# EPHX2 (Epoxide hydrolase 2) in Bos taurus

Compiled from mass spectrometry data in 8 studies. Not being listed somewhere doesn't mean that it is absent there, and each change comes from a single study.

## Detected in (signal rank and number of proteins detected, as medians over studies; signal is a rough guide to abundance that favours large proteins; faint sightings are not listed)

kidney | no. 220 of 5200 (1 study)
testis | no. 320 of 4400 (1 study)
submandibular gland | no. 540 of 3100 (1 study)
arcuate nucleus | no. 800 of 4300 (1 study)
corpus luteum | no. 510 of 1700 (1 study)
cumulus cells | no. 670 of 2100 (1 study)
anterior pituitary | no. 1100 of 3800 (1 study)
rumen epithelium | no. 2100 of 3000 (1 study)

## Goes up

estrous cycle day 8-12 vs day 5-7 — corpus luteum of German Fleckvieh dairy cows — 1.7-fold (n=8)
pregnancy month >7 vs month 1-2 — corpus luteum of German Fleckvieh dairy cows — 1.6-fold (n=8)

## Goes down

estrous cycle day >18 vs day 13-17 (regression) — corpus luteum of German Fleckvieh dairy cows — 3.7-fold (n=8)